gtpbp1l (GTP-binding protein 1), Danio rerio

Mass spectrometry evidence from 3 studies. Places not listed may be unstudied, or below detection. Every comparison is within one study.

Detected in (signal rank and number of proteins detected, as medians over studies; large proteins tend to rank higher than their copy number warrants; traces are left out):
ventricle: no. 3000 of 5000 (1 study)
atrium: no. 3100 of 5300 (1 study)
larval trunk: no. 3300 of 5700 (1 study)
PAC2 cells: no. 4400 of 6400 (1 study)